**Arl8a ADP-ribosylation factor like GTPase 8A in Rattus norvegicus**

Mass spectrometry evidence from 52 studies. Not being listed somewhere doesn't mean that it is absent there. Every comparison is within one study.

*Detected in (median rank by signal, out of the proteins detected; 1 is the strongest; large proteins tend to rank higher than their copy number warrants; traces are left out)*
* oligodendrocyte precursor cells: rank 220 of 3400 (1 study)
* cultured neuronal cells: rank 330 of 6300 (1 study)
* neurointermediate lobe of pituitary: rank 540 of 7400 (2 studies, 530 to 560)
* medial prefrontal cortex: rank 440 of 4500 (1 study)
* kidney tubules: rank 560 of 5900 (1 study)
* glomerulus: rank 760 of 6200 (1 study)
* cerebral cortex: rank 710 of 3900 (1 study)
* neocortex: rank 680 of 3300 (1 study)
* heart: rank 940 of 4600 (5 studies, 600 to 2600)
* hippocampus: rank 900 of 4200 (10 studies, middle half 710 to 940)
* spinal dorsal horn: rank 580 of 1700 (1 study)
* bone marrow mesenchymal stromal cells: rank 1200 of 7300 (1 study)
* medial amygdala: rank 970 of 4500 (1 study)
* INS-1E cells: rank 1300 of 6300 (2 studies, 1200 to 1400)
* cortical neurons: rank 950 of 3300 (2 studies, 630 to 1300)
* RCS cells: rank 1100 of 3400 (1 study)
* Sertoli cells: rank 1200 of 4400 (1 study)
* kidney: rank 1600 of 7600 (2 studies, 1100 to 2100)
* cerebellar white matter: rank 1600 of 4900 (1 study)
* INS-1 cells: rank 1600 of 5000 (1 study)
* NR8383 cells: rank 2000 of 6000 (1 study)
* brain: rank 1700 of 3900 (3 studies, 1200 to 2200)
* nucleus accumbens: rank 2100 of 5900 (2 studies, 480 to 3700)
* trigeminal ganglion: rank 2000 of 4800 (1 study)
* R28 cells: rank 1800 of 4200 (1 study)
* lung: rank 2500 of 7600 (2 studies, 1500 to 3500)
* spermatocytes: rank 1900 of 4300 (1 study)
* cardiomyocytes: rank 2000 of 4700 (2 studies, 1300 to 2700)
* cerebellum molecular layer: rank 2300 of 5100 (1 study)
* spermatids: rank 2100 of 4200 (1 study)
* PC12 cells: rank 2300 of 3600 (1 study)
* frontal cortex: rank 3200 of 6700 (1 study)
* right ventricle: rank 3500 of 5300 (1 study)

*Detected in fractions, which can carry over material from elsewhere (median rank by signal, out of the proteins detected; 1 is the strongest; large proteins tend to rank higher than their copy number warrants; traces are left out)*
* brain, synaptic vesicles: rank 100 of 2300 (2 studies, 89 to 120)
* striatum, membranes: rank 450 of 2400 (1 study)
* hippocampus, synaptoneurosomes: rank 830 of 3800 (1 study)
* INS-1E cells, membranes: rank 1400 of 9300 (1 study)
* INS-1E cells, nucleus: rank 2400 of 9300 (1 study)

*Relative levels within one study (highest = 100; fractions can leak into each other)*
* fractions of INS-1E cells: membranes 100, whole 98, nucleus 49, cytoplasm 15

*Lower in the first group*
* 7-day myotubes vs undifferentiated myoblasts [membrane-enriched fraction of rat L6 myoblast cell line differentiated into myotubes]: 1.4× (n=3)

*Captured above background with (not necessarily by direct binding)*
* catalytically inactive Tent5a M1 pull-down vs uninduced control pull-down [anti-HA pull-downs from rat INS-1E cells]: quantified only in Tent5a M1 (n=4)

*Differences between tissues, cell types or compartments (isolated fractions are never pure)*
* synaptic vesicle fraction vs synaptosome fraction [Rattus norvegicus brain]: 8.3× higher (n=3)
* cytoplasm vs total lysate [Rattus norvegicus INS-1E cells]: 8× lower (n=3)
* nucleus vs total lysate [Rattus norvegicus INS-1E cells]: 2.1× lower (n=3)